**Homo sapiens DRC1 Dynein regulatory complex protein 1**

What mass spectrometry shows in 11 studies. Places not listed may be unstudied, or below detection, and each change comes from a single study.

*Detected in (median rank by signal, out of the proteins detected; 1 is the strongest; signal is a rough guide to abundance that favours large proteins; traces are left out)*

• sperm  rank 1400 of 4000 (7 studies, 1100 to 2000)
• heart left ventricle  rank 1700 of 2500 (1 study)
• bronchoalveolar lavage fluid  rank 2500 of 4600 (1 study)

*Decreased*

• laser-microdissected epithelial cells from human fallopian tube lesions and high-grade serous carcinoma; STIL vs FOXJ1-negative epithelium: 5.4x (n=8)
• human induced pluripotent stem cells 201B7 vs human dermal fibroblasts HDF1388 in culture; iPSC 201B7 vs parental dermal fibroblasts: quantified only in Fibroblasts (n=3)

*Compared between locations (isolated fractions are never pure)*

• laser-microdissected epithelial cells from human fallopian tube lesions and high-grade serous carcinoma; FOXJ1-positive vs FOXJ1-negative epithelium: 2.8x higher (n=25)